## Small acidic metabolites of the fat fraction of human breast milk, reversed-phase LC-MS, negative ion mode

Centrifugation split breast milk, pumped by fasting mothers in the morning, into a cream (fat) layer and a skim layer. This sample is the fat layer. The study asks which milk compounds might support a healthy infant gut microbiome. Negative-mode LC-MS detects organic acids, sugars and free fatty acids, but not intact triglycerides.

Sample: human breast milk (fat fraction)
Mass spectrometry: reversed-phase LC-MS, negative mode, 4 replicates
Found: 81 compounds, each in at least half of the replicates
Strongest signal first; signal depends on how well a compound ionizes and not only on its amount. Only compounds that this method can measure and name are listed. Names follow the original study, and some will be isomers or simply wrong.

rank	metabolite	seen in
1	Citric acid	4/4
2	Disaccharide	4/4
3	Isocitric acid	4/4
4	Uric acid	4/4
5	Ascorbic acid	4/4
6	Glutamic acid	4/4
7	Malic acid	4/4
8	Lactic acid	4/4
9	Pantothenic acid	4/4
10	Succinic acid	4/4
11	3-Hydroxydecanoic acid	4/4
12	Taurine	4/4
13	Pyruvic acid	4/4
14	p-Cresol sulfate	4/4
15	2-Phosphoglyceric acid	4/4
16	6-Hydroxyhexanoic acid	4/4
17	2-Hydroxyglutaric acid	4/4
18	Pentose	4/4
19	Uridine	4/4
20	Glucaric acid	4/4
21	Pyroglutamic acid	4/4
22	Gluconic acid or Gulonolactone	4/4
23	Glucuronic acid or Glucuronolactone or Galacturonic acid	4/4
24	Glyceric acid	4/4
25	CMP	4/4
26	Aspartic acid	4/4
27	NMN	4/4
28	2-Hydroxyisobutyric acid	4/4
29	Tryptophan	4/4
30	Fumaric acid	4/4
31	Cytidine	4/4
32	Tyrosine	4/4
33	Linoleic acid	4/4
34	2-Hydroxyhippuric acid	4/4
35	Kynurenic acid	4/4
36	Glutamine	4/4
37	Threonine or Homoserine	4/4
38	N-Acetylmannosamine	4/4
39	Mannitol	4/4
40	Cysteinesulfinic acid	4/4
41	Methionine	4/4
42	3-Methyl-2-oxovaleric acid	4/4
43	3'-CMP	4/4
44	Guanine	4/4
45	Tartaric acid	4/4
46	Guanidinoacetic acid	4/4
47	LPE 18:1	4/4
48	Cyclic ADP-ribose	4/4
49	Guanosine	4/4
50	Arachidonic acid	4/4
51	Glutathione	4/4
52	Urocanic acid	4/4
53	N-Acetylglutamic acid	4/4
54	Sarcosine or beta-Alanine	4/4
55	Valine	4/4
56	Leucine	4/4
57	Docosahexaenoic acid	3/4
58	Kynurenine	4/4
59	N-Acetylaspartic acid	4/4
60	N-Methylglutamic acid	4/4
61	LPE 16:0	4/4
62	Xanthurenic acid	4/4
63	LPE 18:0	4/4
64	Vanilloylglycine	4/4
65	ADP	4/4
66	Isoleucine	4/4
67	N-alpha-Acetyllysine	4/4
68	Nicotinamide	4/4
69	Testosterone sulfate	4/4
70	alpha-Linolenic acid	4/4
71	Xanthine	4/4
72	Homocysteine	4/4
73	LPE P-18:1	3/4
74	Indoxyl sulfate	4/4
75	5-Hydroxytryptophan	4/4
76	3-Hydroxykynurenine	4/4
77	N-Acetylaspartylglutamic acid	4/4
78	Ferulic acid sulfate	4/4
79	Taurocholic acid	4/4
80	Taurochenodeoxycholic acid	2/4
81	Glycocholic acid	3/4

Citric acid and lactose (listed as a disaccharide) dominate, which suggests that much of the signal comes from aqueous milk phase carried over into the cream layer. 3-Hydroxydecanoic acid, a medium-chain hydroxy fatty acid, places near the top, and free linoleic, arachidonic and docosahexaenoic acids are detected at lower levels.